== LacCer 18:1;O2/20:0 ==

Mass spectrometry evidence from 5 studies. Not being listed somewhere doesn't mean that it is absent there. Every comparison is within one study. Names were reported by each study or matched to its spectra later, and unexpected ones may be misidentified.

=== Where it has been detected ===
  blood plasma (Canis lupus familiaris) — 1 study
  blood plasma (Homo sapiens) — 1 study
  liver (Mus musculus) — 1 study
  liver tumor (Mus musculus) — 1 study
  cortical neurons (Mus musculus) — 1 study
  choroid/RPE (Mus musculus) — 1 study